# Lung proteome of LPS-injured C57BL/6 mice given insulin, compared with saline controls

Adult male C57BL/6 mice were given bacterial lipopolysaccharide (LPS) to induce acute respiratory distress syndrome and were then treated with insulin; their whole lungs were compared with those of saline-treated mice. Insulin was tested for its capacity to restore Na,K-ATPase-dependent alveolar fluid clearance and to restrain LPS-induced autophagy and inflammation. Because this group received LPS, the comparison captures the combined effects of injury and treatment.

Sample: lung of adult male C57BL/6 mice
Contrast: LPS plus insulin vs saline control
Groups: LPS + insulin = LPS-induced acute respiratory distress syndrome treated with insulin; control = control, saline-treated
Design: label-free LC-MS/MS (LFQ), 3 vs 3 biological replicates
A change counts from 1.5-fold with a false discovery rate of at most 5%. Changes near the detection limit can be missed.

Of 1822 proteins compared, 141 were higher and 34 lower in “LPS + insulin” than in “control”.

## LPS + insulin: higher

| gene | protein name | fold | same direction in | q |
| --- | --- | --- | --- | --- |
| Serpina3n | Serine protease inhibitor A3N | 25-fold | 3/3 | 0.0004 |
| Mpo | Myeloperoxidase | 14-fold | 3/3 | 0.0004 |
| Ctsg | Cathepsin G | 11-fold | 3/3 | 0.002 |
| Ltf | Lactotransferrin | 11-fold | 3/3 | 0.002 |
| S100a9 | Protein S100-A9 | 9.4-fold | 3/3 | 0.002 |
| Lrg1 | Leucine-rich HEV glycoprotein | 7.9-fold | 3/3 | 0.0002 |
| Itgam | Integrin alpha-M | 7.2-fold | 3/3 | 0.0007 |
| Lcn2 | Neutrophil gelatinase-associated lipocalin | 6.7-fold | 3/3 | 0.0007 |
| Ifit1 | Antiviral innate immune response effector IFIT1 | 6.7-fold | 3/3 | 0.001 |
| Hp | Haptoglobin | 6.3-fold | 3/3 | 0.0004 |
| Itih4 | Inter alpha-trypsin inhibitor, heavy chain 4 | 6.3-fold | 3/3 | 0.0009 |
| Ngp | Neutrophilic granule protein | 5.9-fold | 3/3 | 0.0005 |
| Ncf2 | Neutrophil cytosol factor 2 | 5.7-fold | 3/3 | 0.0009 |
| Orm1 | Alpha-1-acid glycoprotein 1 | 4.7-fold | 3/3 | 0.0003 |
| Chil3 | Chitinase-like protein 3 | 4.6-fold | 3/3 | 7e-05 |
| Itgb2 | Integrin beta-2 | 4.5-fold | 3/3 | 0.0004 |
| Cd177 | CD177 antigen | 4.5-fold | 3/3 | 0.006 |
| Cybb | NADPH oxidase 2 | 4.4-fold | 3/3 | 0.0007 |
| Camp | Cathelicidin antimicrobial peptide | 4.3-fold | 3/3 | 0.002 |
| Cfb | Complement factor B | 3.7-fold | 3/3 | 0.001 |
| Arhgdib | Rho GDP-dissociation inhibitor 2 | 3.5-fold | 3/3 | 0.0004 |
| Rac2 | Ras-related C3 botulinum toxin substrate 2 | 3.5-fold | 3/3 | 0.004 |
| Hpx | Hemopexin | 3.3-fold | 3/3 | 0.001 |
| Iigp1 | Interferon-inducible GTPase 1 | 2.9-fold | 3/3 | 0.001 |
| Ctps1 | CTP synthase 1 | 2.8-fold | 3/3 | 0.0004 |
| Chi3l1 | Chitinase-3-like protein 1 | 2.8-fold | 3/3 | 0.0007 |
| Lgals3bp | Galectin-3-binding protein | 2.7-fold | 3/3 | 0.005 |
| Hmgb2 | High mobility group protein B2 | 2.7-fold | 3/3 | 0.0003 |
| Fgg | Fibrinogen gamma chain | 2.5-fold | 3/3 | 0.0005 |
| Mmp9 | Matrix metalloproteinase-9 | 2.5-fold | 3/3 | 0.01 |
| Gbp2 | Guanylate-binding protein 2 | 2.5-fold | 3/3 | 0.0004 |
| Ifit3 | Interferon-induced protein with tetratricopeptide repeats 3 | 2.3-fold | 3/3 | 0.02 |
| Isg15 | Ubiquitin-like protein ISG15 | 2.3-fold | 3/3 | 0.03 |
| C3 | Complement C3 | 2.3-fold | 3/3 | 0.008 |
| Pygl | Glycogen phosphorylase, liver form | 2.3-fold | 3/3 | 0.002 |
| Fgb | Fibrinogen beta chain | 2.3-fold | 3/3 | 0.0003 |
| Adpgk | ADP-dependent glucokinase | 2.2-fold | 3/3 | 0.009 |
| Fga | Fibrinogen alpha chain | 2.2-fold | 3/3 | 0.0004 |
| Serpina1e | Alpha-1-antitrypsin 1-5 | 2.2-fold | 3/3 | 0.004 |
| Serpina3k | Serine protease inhibitor A3K | 2.1-fold | 3/3 | 0.01 |
| F13a1 | Coagulation factor XIII A chain | 2-fold | 3/3 | 0.0008 |
| Ifitm3 | Interferon-induced transmembrane protein 3 | 2-fold | 3/3 | 0.0008 |
| Serpina3m | Serine protease inhibitor A3M | 2-fold | 3/3 | 0.003 |
| Ptma | Prothymosin alpha | 2-fold | 3/3 | 0.002 |
| Serpina1b | Alpha-1-antitrypsin 1-2 | 2-fold | 3/3 | 0.03 |
| Anxa1 | Annexin A1 | 2-fold | 3/3 | 0.0004 |
| Myl12b | Myosin regulatory light chain 12B | 2-fold | 3/3 | 0.02 |
| Rnf213 | E3 ubiquitin-protein ligase RNF213 | 2-fold | 3/3 | 0.02 |
| Ptpn6 | Tyrosine-protein phosphatase non-receptor type 6 | 1.9-fold | 3/3 | 0.02 |
| Cyrib | CYFIP-related Rac1 interactor B | 1.9-fold | 3/3 | 0.002 |
| Calm3/Calm2/Calm1/… | Calmodulin-3 | 1.9-fold | 3/3 | 0.05 |
| Tpt1 | Translationally-controlled tumor protein | 1.9-fold | 3/3 | 0.0007 |
| G6pdx | Glucose-6-phosphate 1-dehydrogenase X | 1.9-fold | 3/3 | 0.002 |
| Tf | Serotransferrin | 1.9-fold | 3/3 | 0.02 |
| Rbm3 | RNA-binding protein 3 | 1.9-fold | 3/3 | 0.01 |
| Fkbp5 | Peptidyl-prolyl cis-trans isomerase FKBP5 | 1.9-fold | 3/3 | 0.0009 |
| Serinc3 | Serine incorporator 3 | 1.8-fold | 2/2 | 0.03 |
| Glrx | Glutaredoxin-1 | 1.8-fold | 3/3 | 0.004 |
| Qsox1 | Sulfhydryl oxidase 1 | 1.8-fold | 3/3 | 0.04 |
| Coro1a | Coronin-1A | 1.8-fold | 3/3 | 0.01 |
| Vtn | Vitronectin | 1.8-fold | 3/3 | 0.02 |
| Ifi47 | GTP-binding protein | 1.8-fold | 3/3 | 0.002 |
| Akap12 | A-kinase anchor protein 12 | 1.8-fold | 3/3 | 0.0004 |
| Hcls1 | Hematopoietic lineage cell-specific protein | 1.8-fold | 3/3 | 0.01 |
| Vcam1 | Vascular cell adhesion protein 1 | 1.8-fold | 3/3 | 0.01 |
| H2-D1 | H-2 class I histocompatibility antigen, D-B alpha chain | 1.8-fold | 3/3 | 0.003 |
| B2m | Beta-2-microglobulin | 1.8-fold | 3/3 | 0.009 |
| Gc | Vitamin D-binding protein | 1.8-fold | 3/3 | 0.05 |
| Irgm1 | Immunity-related GTPase family M protein 1 | 1.8-fold | 3/3 | 0.006 |
| Lcp1 | Plastin-2 | 1.7-fold | 3/3 | 0.002 |
| Ero1a | ERO1-like protein alpha | 1.7-fold | 3/3 | 0.006 |
| Ddx21 | Nucleolar RNA helicase 2 | 1.7-fold | 3/3 | 0.01 |
| Cd44 | CD44 antigen | 1.7-fold | 3/3 | 0.002 |
| Mfap4 | Microfibril-associated glycoprotein 4 | 1.7-fold | 3/3 | 0.007 |
| Serpina1d | Alpha-1-antitrypsin 1-4 | 1.7-fold | 3/3 | 0.03 |
| Gsr | Glutathione reductase, mitochondrial | 1.7-fold | 3/3 | 0.004 |
| H2-K1 | H-2 class I histocompatibility antigen, K-B alpha chain | 1.7-fold | 3/3 | 0.01 |
| Mybbp1a | Myb-binding protein 1A | 1.7-fold | 2/2 | 0.03 |
| Cp | Ceruloplasmin | 1.7-fold | 3/3 | 0.004 |
| Atox1 | Copper transport protein ATOX1 | 1.7-fold | 3/3 | 0.007 |
| Plcg2 | 1-phosphatidylinositol 4,5-bisphosphate phosphodiesterase gamma-2 | 1.6-fold | 3/3 | 0.004 |
| Lgals3 | Galectin-3 | 1.6-fold | 3/3 | 0.03 |
| Npc2 | NPC intracellular cholesterol transporter 2 | 1.6-fold | 3/3 | 0.03 |
| Lsp1 | Lymphocyte-specific protein 1 | 1.6-fold | 3/3 | 0.02 |
| Tgtp1/Tgtp2 | T-cell-specific guanine nucleotide triphosphate-binding protein 1 | 1.6-fold | 2/2 | 0.02 |
| Serpinf2 | Alpha-2-antiplasmin | 1.6-fold | 3/3 | 0.05 |
| Tpd52 | Tumor protein D52 | 1.6-fold | 3/3 | 0.004 |
| Pgd | 6-phosphogluconate dehydrogenase, decarboxylating | 1.6-fold | 3/3 | 0.008 |
| Prdx5 | Peroxiredoxin-5, mitochondrial | 1.6-fold | 3/3 | 0.003 |
| Ahsg | Alpha-2-HS-glycoprotein | 1.6-fold | 3/3 | 0.03 |
| Serpina1a/Serpina1c | Alpha-1-antitrypsin 1-1 | 1.6-fold | 3/3 | 0.04 |
| Slfn5 | Schlafen family member 5 | 1.6-fold | 3/3 | 0.01 |
| Gda | Guanine deaminase | 1.6-fold | 3/3 | 0.01 |
| Naca | Nascent polypeptide-associated complex subunit alpha | 1.6-fold | 3/3 | 0.001 |
| Icam1 | Intercellular adhesion molecule 1 | 1.5-fold | 3/3 | 0.001 |
| Rpl27a | Large ribosomal subunit protein uL15 | 1.5-fold | 3/3 | 0.006 |
| Man2a1 | Alpha-mannosidase 2 | 1.5-fold | 3/3 | 0.01 |
| Ctsb | Cathepsin B | 1.5-fold | 3/3 | 0.01 |
| Cstb | Cystatin-B | 1.5-fold | 3/3 | 0.006 |
| Txnl1 | Thioredoxin-like protein 1 | 1.5-fold | 3/3 | 0.02 |
| Cotl1 | Coactosin-like protein | 1.5-fold | 3/3 | 0.01 |
| Eef2 | Elongation factor 2 | 1.5-fold | 3/3 | 0.001 |
| Lamp2 | Lysosome-associated membrane glycoprotein 2 | 1.5-fold | 3/3 | 0.03 |
| Tuba1b | Tubulin alpha-1B chain | 1.5-fold | 3/3 | 0.04 |
| Sfn | 14-3-3 protein sigma | 1.5-fold | 3/3 | 0.03 |

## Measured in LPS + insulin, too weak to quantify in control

| symbol | protein name | replicates detected |
| --- | --- | --- |
| Saa1 | Serum amyloid A-1 protein | 3/3 |
| Prtn3 | Myeloblastin | 3/3 |
| S100a8 | Protein S100-A8 | 3/3 |
| Cyba | Cytochrome b-245 light chain | 3/3 |
| Mt2 | Metallothionein-2 | 3/3 |
| Tmx3 | Protein disulfide-isomerase TMX3 | 3/3 |
| Pglyrp1 | Peptidoglycan recognition protein 1 | 3/3 |
| Acyp1 | Acylphosphatase-1 | 3/3 |
| Adprh | ADP-ribosylhydrolase ARH1 | 3/3 |
| Hk3 | Hexokinase-3 | 3/3 |
| Scly | Selenocysteine lyase | 3/3 |
| Ncf1 | Neutrophil cytosol factor 1 | 3/3 |
| Creg1 | Protein CREG1 | 3/3 |
| Gbp5 | Guanylate-binding protein 5 | 3/3 |
| Ncf4 | Neutrophil cytosol factor 4 | 3/3 |
| Lrrc57 | Leucine-rich repeat-containing protein 57 | 3/3 |
| Naa25 | N-alpha-acetyltransferase 25, NatB auxiliary subunit | 3/3 |
| Fam107b | Protein FAM107B | 3/3 |
| Agpat4 | 1-acyl-sn-glycerol-3-phosphate acyltransferase delta | 3/3 |
| Bag6 | Large proline-rich protein BAG6 | 3/3 |
| Ybx1/Ybx2/Ybx3 | Y-box-binding protein 1 | 3/3 |
| Lrrfip1 | Leucine-rich repeat flightless-interacting protein 1 | 3/3 |
| Egfr | Epidermal growth factor receptor | 3/3 |
| Gbp3 | Guanylate-binding protein 3 | 3/3 |
| Osbpl8 | Oxysterol-binding protein-related protein 8 | 3/3 |
| Cps1 | Carbamoyl-phosphate synthase [ammonia], mitochondrial | 3/3 |
| Trex1 | Three-prime repair exonuclease 1 | 3/3 |
| Cops2 | COP9 signalosome complex subunit 2 | 3/3 |
| Cad | Multifunctional protein CAD | 3/3 |
| Memo1 | Protein MEMO1 | 3/3 |
| Gorasp2 | Golgi reassembly-stacking protein 2 | 3/3 |
| Clpp | ATP-dependent Clp protease proteolytic subunit, mitochondrial | 3/3 |
| Slc25a35 | Solute carrier family 25 member 35 | 3/3 |
| Gapvd1 | GTPase-activating protein and VPS9 domain-containing protein 1 | 3/3 |
| Arg2 | Arginase-2, mitochondrial | 3/3 |
| Rps6ka1 | Ribosomal protein S6 kinase alpha-1 | 3/3 |

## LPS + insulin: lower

| gene | name | fold | same direction in | q |
| --- | --- | --- | --- | --- |
| Hpgd | 15-hydroxyprostaglandin dehydrogenase [NAD(+)] | 2.7-fold | 3/3 | 0.004 |
| Nrp1 | Neuropilin-1 | 2.2-fold | 3/3 | 0.0004 |
| Tnnt2 | Troponin T, cardiac muscle | 2-fold | 3/3 | 0.001 |
| Lamb2 | Laminin subunit beta-2 | 1.9-fold | 3/3 | 0.006 |
| Cyp2f2 | Cytochrome P450 2F2 | 1.9-fold | 3/3 | 0.03 |
| Emp2 | Epithelial membrane protein 2 | 1.8-fold | 3/3 | 0.02 |
| Col6a2 | Collagen alpha-2(VI) chain | 1.8-fold | 3/3 | 0.005 |
| Fmo3 | Flavin-containing monooxygenase 3 | 1.8-fold | 3/3 | 0.004 |
| Nme3 | Nucleoside diphosphate kinase 3 | 1.7-fold | 3/3 | 0.005 |
| Arl6ip1 | ADP-ribosylation factor-like protein 6-interacting protein 1 | 1.7-fold | 3/3 | 0.01 |
| Npnt | Nephronectin | 1.7-fold | 2/2 | 0.03 |
| Synm | Synemin | 1.7-fold | 2/2 | 0.02 |
| Vwf | von Willebrand factor | 1.6-fold | 3/3 | 0.004 |
| Fbn1 | Fibrillin-1 | 1.6-fold | 3/3 | 0.007 |
| Ogn | Mimecan | 1.6-fold | 3/3 | 0.001 |
| Lrba | Lipopolysaccharide-responsive and beige-like anchor protein | 1.6-fold | 3/3 | 0.004 |
| Lmod1 | Leiomodin-1 | 1.6-fold | 3/3 | 0.008 |
| Dcn | Decorin | 1.6-fold | 3/3 | 0.02 |
| Tpm2 | Tropomyosin 2, beta | 1.6-fold | 3/3 | 0.01 |
| Rbm14 | RNA-binding protein 14 | 1.6-fold | 3/3 | 0.008 |
| Mybphl | Myosin-binding protein H-like | 1.6-fold | 2/2 | 0.05 |
| Ckmt2 | Creatine kinase S-type, mitochondrial | 1.6-fold | 3/3 | 0.04 |
| Inpp5a | Inositol polyphosphate-5-phosphatase A | 1.6-fold | 3/3 | 0.04 |
| Ptgfrn | Prostaglandin F2 receptor negative regulator | 1.6-fold | 2/2 | 0.03 |
| Thbd | Thrombomodulin | 1.5-fold | 3/3 | 0.01 |
| Ace | Angiotensin-converting enzyme | 1.5-fold | 3/3 | 0.0008 |
| Cnn1 | Calponin-1 | 1.5-fold | 3/3 | 0.04 |
| Cenpv | Centromere protein V | 1.5-fold | 2/2 | 0.02 |
| Jup | Junction plakoglobin | 1.5-fold | 3/3 | 0.009 |
| Fgf1 | Fibroblast growth factor 1 | 1.5-fold | 3/3 | 0.04 |

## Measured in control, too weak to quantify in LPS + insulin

| gene | protein | replicates detected |
| --- | --- | --- |
| Gpd1 | Glycerol-3-phosphate dehydrogenase [NAD(+)], cytoplasmic | 3/3 |
| Rab21 | Ras-related protein Rab-21 | 3/3 |
| Plpp3 | Phospholipid phosphatase 3 | 3/3 |
| Sftpc | Surfactant protein C | 3/3 |

Neutrophil granule and NADPH oxidase proteins (Mpo, Ctsg, Ltf, S100a8, S100a9, Prtn3, Ncf1, Cybb, Cyba) and acute-phase plasma proteins (Serpina3n, Saa1, Hp, Hpx, Orm1) are increased or detected only in the treated lungs, indicating ongoing neutrophil infiltration and plasma leakage. Proteins of smooth muscle, cardiac muscle and the extracellular matrix (Cnn1, Lmod1, Tnnt2, Dcn, Fbn1, Col6a2) are modestly lower, as are endothelial markers Vwf, Thbd and Ace.